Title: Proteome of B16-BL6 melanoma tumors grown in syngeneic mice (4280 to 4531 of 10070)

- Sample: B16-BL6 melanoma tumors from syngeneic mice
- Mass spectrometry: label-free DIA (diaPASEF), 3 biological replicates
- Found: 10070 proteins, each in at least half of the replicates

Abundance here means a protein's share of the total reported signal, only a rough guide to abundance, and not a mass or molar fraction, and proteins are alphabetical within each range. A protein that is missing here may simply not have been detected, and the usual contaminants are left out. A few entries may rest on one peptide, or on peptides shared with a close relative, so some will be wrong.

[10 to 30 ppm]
- A1bg – Alpha-1B-glycoprotein [Q19LI2]
- Aars2 – Alanine--tRNA ligase, mitochondrial [Q14CH7]
- Abi2 – Abl interactor 2 [P62484]
- Abitram – Protein Abitram [Q80ZQ9]
- Abraxas1 – BRCA1-A complex subunit Abraxas 1 [Q8BPZ8]
- Actg2 – Actin, gamma-enteric smooth muscle [P63268]
- Adat1 – tRNA-specific adenosine deaminase 1 [Q9JHI2]
- Adck1 – AarF domain-containing protein kinase 1 [Q9D0L4]
- Aifm2 – Ferroptosis suppressor protein 1 [Q8BUE4]
- Alkbh3 – Alpha-ketoglutarate-dependent dioxygenase alkB homolog 3 [Q8K1E6]
- Ankle2 – Ankyrin repeat and LEM domain-containing protein 2 [Q6P1H6]
- Aplf – Aprataxin and PNK-like factor [Q9D842]
- App – Amyloid-beta precursor protein [P12023]
- Arhgap5 – Rho GTPase-activating protein 5 [P97393]
- Arhgef10l – Rho guanine nucleotide exchange factor 10-like protein [A2AWP8]
- Arhgef15 – Rho guanine nucleotide exchange factor 15 [Q5FWH6]
- Arid1b – AT-rich interactive domain-containing protein 1B [E9Q4N7]
- Atg2b – Autophagy-related protein 2 homolog B [Q80XK6]
- Atm – Serine-protein kinase ATM [Q62388]
- Atp13a3 – Polyamine-transporting ATPase 13A3 [Q5XF89]
- Atp2c1 – Calcium-transporting ATPase type 2C member 1 [Q80XR2]
- Atxn2 – Ataxin-2 [O70305]
- Bace2 – Beta-secretase 2 [Q9JL18]
- Bnip2 – BCL2/adenovirus E1B 19 kDa protein-interacting protein 2 [O54940]
- Brd2 – Bromodomain-containing protein 2 [Q7JJ13]
- C2 – Complement C2 [P21180]
- C4bpa – C4b-binding protein [P08607]
- Capn1 – Calpain-1 catalytic subunit [O35350]
- Cask – Peripheral plasma membrane protein CASK [O70589]
- Ccdc12 – Coiled-coil domain-containing protein 12 [Q8R344]
- Ccz1 – Vacuolar fusion protein CCZ1 homolog [Q8C1Y8]
- Cdkn1b – Cyclin-dependent kinase inhibitor 1B [P46414]
- Cdv3 – Protein CDV3 [Q4VAA2]
- Cep55 – Centrosomal protein of 55 kDa [Q8BT07]
- Champ1 – Chromosome alignment-maintaining phosphoprotein 1 [Q8K327]
- Chm – Rab proteins geranylgeranyltransferase component A 1 [Q9QXG2]
- Col14a1 – Collagen alpha-1(XIV) chain [Q80X19]
- Col3a1 – Collagen alpha-1(III) chain [P08121]
- Coq8b – Atypical kinase COQ8B, mitochondrial [Q566J8]
- Coro2b – Coronin-2B [Q8BH44]
- Cox16 – Cytochrome c oxidase assembly protein COX16 homolog, mitochondrial [Q9CR63]
- Cpped1 – Serine/threonine-protein phosphatase CPPED1 [Q8BFS6]
- Cpsf7 – Cleavage and polyadenylation specificity factor subunit 7 [Q8BTV2]
- Crot – Peroxisomal carnitine O-octanoyltransferase [Q9DC50]
- Cwc27 – Spliceosome-associated protein CWC27 homolog [Q3TKY6]
- Cyp21 – Steroid 21-hydroxylase [P03940]
- Dck – Deoxycytidine kinase [P43346]
- Dcun1d5 – DCN1-like protein 5 [Q9CXV9]
- Ddx52 – Probable ATP-dependent RNA helicase DDX52 [Q8K301]
- Decr2 – Peroxisomal 2,4-dienoyl-CoA reductase [(3E)-enoyl-CoA-producing] [Q9WV68]
- Derl3 – Derlin-3 [Q9D8K3]
- Dhx33 – ATP-dependent RNA helicase DHX33 [Q80VY9]
- Dlgap4 – Disks large-associated protein 4 [B1AZP2]
- Dnase1l1 – Deoxyribonuclease-1-like 1 [Q9D7J6]
- Dnm1 – Dynamin-1 [P39053]
- Dnmt3c – DNA (cytosine-5)-methyltransferase 3C [P0DOY1]
- Dock6 – Dedicator of cytokinesis protein 6 [Q8VDR9]
- Dohh – Deoxyhypusine hydroxylase [Q99LN9]
- Dolpp1 – Dolichyldiphosphatase 1 [Q9JMF7]
- Dpysl3 – Dihydropyrimidinase-related protein 3 [Q62188]
- Eef1akmt1 – EEF1A lysine methyltransferase 1 [Q9CY45]
- Ehmt2 – Histone-lysine N-methyltransferase EHMT2 [Q9Z148]
- Eif4e2 – Eukaryotic translation initiation factor 4E type 2 [Q8BMB3]
- Entpd1 – Ectonucleoside triphosphate diphosphohydrolase 1 [P55772]
- Ets1 – Protein C-ets-1 [P27577]
- Evl – Ena/VASP-like protein [P70429]
- F10 – Coagulation factor X [O88947]
- Faah – Fatty-acid amide hydrolase 1 [O08914]
- Fbxo30 – F-box only protein 30 [Q8BJL1]
- Fbxw11 – F-box/WD repeat-containing protein 11 [Q5SRY7]
- Fcf1 – rRNA-processing protein FCF1 homolog [Q9CTH6]
- Fdx1 – Adrenodoxin, mitochondrial [P46656]
- Flcn – Folliculin [Q8QZS3]
- Gcsh – Glycine cleavage system H protein, mitochondrial [Q91WK5]
- Gfm2 – Ribosome-releasing factor 2, mitochondrial [Q8R2Q4]
- Gltp – Glycolipid transfer protein [Q9JL62]
- Golph3l – Golgi phosphoprotein 3-like [Q8R088]
- Gpam – Glycerol-3-phosphate acyltransferase 1, mitochondrial [Q61586]
- Gpr137b – Integral membrane protein GPR137B [Q8BNQ3]
- Gripap1 – GRIP1-associated protein 1 [Q8VD04]
- Grk2 – Beta-adrenergic receptor kinase 1 [Q99MK8]
- Gsdmd – Gasdermin-D [Q9D8T2]
- Gtf2f1 – General transcription factor IIF subunit 1 [Q3THK3]
- Gtf3c5 – General transcription factor 3C polypeptide 5 [Q8R2T8]
- Gtpbp8 – GTP-binding protein 8 [Q9CY28]
- H1-5 – Histone H1.5 [P43276]
- H2-Q10 – H-2 class I histocompatibility antigen, Q10 alpha chain [P01898]
- Habp2 – Factor VII-activating protease [Q8K0D2]
- Haus5 – HAUS augmin-like complex subunit 5 [Q9D786]
- Helb – DNA helicase B [Q6NVF4]
- Helz – Probable helicase with zinc finger domain [Q6DFV5]
- Hltf – Helicase-like transcription factor [Q6PCN7]
- Hook3 – Protein Hook homolog 3 [Q8BUK6]
- Ikbkg – NF-kappa-B essential modulator [O88522]
- Ints3 – Integrator complex subunit 3 [Q7TPD0]
- Ints5 – Integrator complex subunit 5 [Q8CHT3]
- Ints7 – Integrator complex subunit 7 [Q7TQK1]
- Irf2bp1 – Interferon regulatory factor 2-binding protein 1 [Q8R3Y8]
- Isoc2b – Isochorismatase domain-containing protein 2B [Q9DCC7]
- Itga7 – Integrin alpha-7 [Q61738]
- Josd2 – Josephin-2 [Q9CR30]
- Kat7 – Histone acetyltransferase KAT7 [Q5SVQ0]
- Kctd10 – BTB/POZ domain-containing adapter for CUL3-mediated RhoA degradation protein 3 [Q922M3]
- Klc2 – Kinesin light chain 2 [O88448]
- Lage3 – EKC/KEOPS complex subunit Lage3 [Q9CR70]
- Lgalsl – Galectin-related protein [Q8VED9]
- Litaf – Lipopolysaccharide-induced tumor necrosis factor-alpha factor homolog [Q9JLJ0]
- Lrch1 – Leucine-rich repeat and calponin homology domain-containing protein 1 [P62046]
- Lrp4 – Low-density lipoprotein receptor-related protein 4 [Q8VI56]
- Lrrc8d – Volume-regulated anion channel subunit LRRC8D [Q8BGR2]
- Lsg1 – Large subunit GTPase 1 homolog [Q3UM18]
- Lyn – Tyrosine-protein kinase Lyn [P25911]
- Mafg – Transcription factor MafG [O54790]
- Map2k3 – Dual specificity mitogen-activated protein kinase kinase 3 [O09110]
- Mapk1ip1l – MAPK-interacting and spindle-stabilizing protein-like [Q8BH93]
- Mapre2 – Microtubule-associated protein RP/EB family member 2 [Q8R001]
- Mbd2 – Methyl-CpG-binding domain protein 2 [Q9Z2E1]
- Mdp1 – Magnesium-dependent phosphatase 1 [Q9D967]
- Meak7 – MTOR-associated protein MEAK7 [Q8K0P3]
- Med1 – Mediator of RNA polymerase II transcription subunit 1 [Q925J9]
- Med14 – Mediator of RNA polymerase II transcription subunit 14 [A2ABV5]
- Med16 – Mediator of RNA polymerase II transcription subunit 16 [Q6PGF3]
- Mindy1 – Ubiquitin carboxyl-terminal hydrolase MINDY-1 [Q76LS9]
- Mindy2 – Ubiquitin carboxyl-terminal hydrolase MINDY-2 [Q6PDI6]
- Mme – Neprilysin [Q61391]
- Mrps14 – Small ribosomal subunit protein uS14m [Q9CR88]
- Msh2 – DNA mismatch repair protein Msh2 [P43247]
- Mterf3 – Transcription termination factor 3, mitochondrial [Q8R3J4]
- Mttp – Microsomal triglyceride transfer protein large subunit [O08601]
- Myh4 – Myosin-4 [Q5SX39]
- Myh7b – Myosin-7B [A2AQP0]
- Myl1 – Myosin light chain 1/3, skeletal muscle isoform [P05977]
- Myo9b – Unconventional myosin-IXb [Q9QY06]
- Natd1 – Protein NATD1 [Q9DBW3]
- Ndufa1 – NADH dehydrogenase [ubiquinone] 1 alpha subcomplex subunit 1 [O35683]
- Nelfa – Negative elongation factor A [Q8BG30]
- Ngdn – Neuroguidin [Q9DB96]
- Nhsl3 – NHS-like protein 3 [A2A7S8]
- Nmd3 – 60S ribosomal export protein NMD3 [Q99L48]
- Nme4 – Nucleoside diphosphate kinase, mitochondrial [Q9WV84]
- Nop53 – Ribosome biogenesis protein NOP53 [Q8BK35]
- Nudt2 – Bis(5'-nucleosyl)-tetraphosphatase [asymmetrical] [P56380]
- Nudt4 – Diphosphoinositol polyphosphate phosphohydrolase 2 [Q8R2U6]
- Nxn – Nucleoredoxin [P97346]
- Orm2 – Alpha-1-acid glycoprotein 2 [P07361]
- Ormdl3 – ORM1-like protein 3 [Q9CPZ6]
- Osbpl1a – Oxysterol-binding protein-related protein 1 [Q91XL9]
- Oxsm – 3-oxoacyl-[acyl-carrier-protein] synthase, mitochondrial [Q9D404]
- P01806 – Ig heavy chain V region 441
- Parp9 – Protein mono-ADP-ribosyltransferase PARP9 [Q8CAS9]
- Parva – Alpha-parvin [Q9EPC1]
- Pcid2 – PCI domain-containing protein 2 [Q8BFV2]
- Pde6d – Retinal rod rhodopsin-sensitive cGMP 3',5'-cyclic phosphodiesterase subunit delta [O55057]
- Pex16 – Peroxisomal membrane protein PEX16 [Q91XC9]
- Pex3 – Peroxisomal biogenesis factor 3 [Q9QXY9]
- Phyh – Phytanoyl-CoA dioxygenase, peroxisomal [O35386]
- Pias2 – E3 SUMO-protein ligase PIAS2 [Q8C5D8]
- Pick1 – PRKCA-binding protein [Q62083]
- Pik3c3 – Phosphatidylinositol 3-kinase catalytic subunit type 3 [Q6PF93]
- Plcg2 – 1-phosphatidylinositol 4,5-bisphosphate phosphodiesterase gamma-2 [Q8CIH5]
- Pld1 – Phospholipase D1 [Q9Z280]
- Pola2 – DNA polymerase alpha subunit B [P33611]
- Pold2 – DNA polymerase delta subunit 2 [O35654]
- Pole3 – DNA polymerase epsilon subunit 3 [Q9JKP7]
- Polg – DNA polymerase subunit gamma-1 [P54099]
- Polr1b – DNA-directed RNA polymerase I subunit RPA2 [P70700]
- Polr1f – DNA-directed RNA polymerase I subunit RPA43 [Q78WZ7]
- Polr2l – DNA-directed RNA polymerases I, II, and III subunit RPABC5 [P62876]
- Ppp1r18 – Phostensin [Q8BQ30]
- Prim1 – DNA primase small subunit [P20664]
- Prkar2b – cAMP-dependent protein kinase type II-beta regulatory subunit [P31324]
- Rabgef1 – Rab5 GDP/GTP exchange factor [Q9JM13]
- Rapgef4 – Rap guanine nucleotide exchange factor 4 [Q9EQZ6]
- Rbm12b2 – RNA-binding protein 12B-B [Q66JV4]
- Rbm19 – Probable RNA-binding protein 19 [Q8R3C6]
- Rbm27 – RNA-binding protein 27 [Q5SFM8]
- Rbm34 – RNA-binding protein 34 [Q8C5L7]
- Rcc1l – RCC1-like G exchanging factor-like protein [Q9CYF5]
- Reep3 – Receptor expression-enhancing protein 3 [Q99KK1]
- Rfc1 – Replication factor C subunit 1 [P35601]
- Ric8a – Chaperone Ric-8A [Q3TIR3]
- Rilpl1 – RILP-like protein 1 [Q9JJC6]
- Rnf13 – E3 ubiquitin-protein ligase RNF13 [O54965]
- Rnf7 – RING-box protein 2 [Q9WTZ1]
- Rpf1 – Ribosome production factor 1 [Q7TND5]
- Rpp38 – Ribonuclease P protein subunit p38 [Q80UU2]
- Rrp8 – Ribosomal RNA-processing protein 8 [Q9DB85]
- Rsl24d1 – Probable ribosome biogenesis protein RLP24 [Q99L28]
- Rtf1 – RNA polymerase-associated protein RTF1 homolog [A2AQ19]
- Rufy3 – Protein RUFY3 [Q9D394]
- Samd9l – Sterile alpha motif domain-containing protein 9-like [Q69Z37]
- Sars2 – Serine--tRNA ligase, mitochondrial [Q9JJL8]
- Scfd2 – Sec1 family domain-containing protein 2 [Q8BTY8]
- Sco1 – Protein SCO1 homolog, mitochondrial [Q5SUC9]
- Sec14l2 – SEC14-like protein 2 [Q99J08]
- Serinc3 – Serine incorporator 3 [Q9QZI9]
- Serpina3f – Serine protease inhibitor A3F [Q80X76]
- Sik3 – Serine/threonine-protein kinase SIK3 [Q6P4S6]
- Slc4a7 – Sodium bicarbonate cotransporter 3 [Q8BTY2]
- Smg5 – Nonsense-mediated mRNA decay factor SMG5 [Q6ZPY2]
- Smyd5 – Protein-lysine N-trimethyltransferase SMYD5 [Q3TYX3]
- Snf8 – Vacuolar-sorting protein SNF8 [Q9CZ28]
- Snx4 – Sorting nexin-4 [Q91YJ2]
- Sp100 – Nuclear autoantigen Sp-100 [O35892]
- Spns1 – Protein spinster homolog 1 [Q8R0G7]
- Sppl2a – Signal peptide peptidase-like 2A [Q9JJF9]
- Sppl2b – Signal peptide peptidase-like 2B [Q3TD49]
- Spry4 – Protein sprouty homolog 4 [Q9WTP2]
- Srebf1 – Sterol regulatory element-binding protein 1 [Q9WTN3]
- Stard3nl – STARD3 N-terminal-like protein [Q9DCI3]
- Stk38 – Serine/threonine-protein kinase 38 [Q91VJ4]
- Stxbp1 – Syntaxin-binding protein 1 [O08599]
- Suds3 – Sin3 histone deacetylase corepressor complex component SDS3 [Q8BR65]
- Sumo3 – Small ubiquitin-related modifier 3 [Q9Z172]
- Taf9 – Transcription initiation factor TFIID subunit 9 [Q8VI33]
- Tagln3 – Transgelin-3 [Q9R1Q8]
- Taok1 – Serine/threonine-protein kinase TAO1 [Q5F2E8]
- Tbcc – Tubulin-specific chaperone C [Q8VCN9]
- Tbk1 – Serine/threonine-protein kinase TBK1 [Q9WUN2]
- Telo2 – Telomere length regulation protein TEL2 homolog [Q9DC40]
- Tgtp2/Tgtp1 – T-cell-specific guanine nucleotide triphosphate-binding protein 2 [Q3T9E4]
- Timeless – Protein timeless homolog [Q9R1X4]
- Tmem131l – Transmembrane protein 131-like [Q3U3D7]
- Tmem147 – BOS complex subunit TMEM147 [Q9CQG6]
- Tmem201 – Transmembrane protein 201 [A2A8U2]
- Tmem50b – Transmembrane protein 50B [Q9D1X9]
- Tnks1bp1 – 182 kDa tankyrase-1-binding protein [P58871]
- Top1mt – DNA topoisomerase I, mitochondrial [Q8R4U6]
- Trappc2 – Trafficking protein particle complex subunit 2 [Q9CQP2]
- Trmt1 – tRNA (guanine(26)-N(2))-dimethyltransferase [Q3TX08]
- Trmt5 – tRNA (guanine(37)-N(1))-methyltransferase [Q9D0C4]
- Trmt61a – tRNA (adenine(58)-N(1))-methyltransferase catalytic subunit TRMT61A [Q80XC2]
- Tsc22d4 – TSC22 domain family protein 4 [Q9EQN3]
- Tspan14 – Tetraspanin-14 [Q8QZY6]
- Ttc7b – Tetratricopeptide repeat protein 7B [E9Q6P5]
- Ubl3 – Ubiquitin-like protein 3 [Q9Z2M6]
- Ubr1 – E3 ubiquitin-protein ligase UBR1 [O70481]
- Ubr2 – E3 ubiquitin-protein ligase UBR2 [Q6WKZ8]
- Urb1 – Nucleolar pre-ribosomal-associated protein 1 [Q571H0]
- Usp46 – Ubiquitin carboxyl-terminal hydrolase 46 [P62069]
- Utp14b – U3 small nucleolar RNA-associated protein 14 homolog B [Q6EJB6]
- Vps37c – Vacuolar protein sorting-associated protein 37C [Q8R105]
- Vps53 – Vacuolar protein sorting-associated protein 53 homolog [Q8CCB4]
- Wipf3 – WAS/WASL-interacting protein family member 3 [P0C7L0]
- Ylpm1 – YLP motif-containing protein 1 [Q9R0I7]
- Yrdc – Threonylcarbamoyl-AMP synthase [Q3U5F4]
- Zbtb8os – Protein archease [Q505B7]
- Zcchc3 – Zinc finger CCHC domain-containing protein 3 [Q8BPK2]
- Zdhhc17 – Palmitoyltransferase ZDHHC17 [Q80TN5]
- Zdhhc21 – Palmitoyltransferase ZDHHC21 [Q9D270]
- Znf592 – Zinc finger protein 592 [Q8BHZ4]
- Zwilch – Protein zwilch homolog [Q8R060]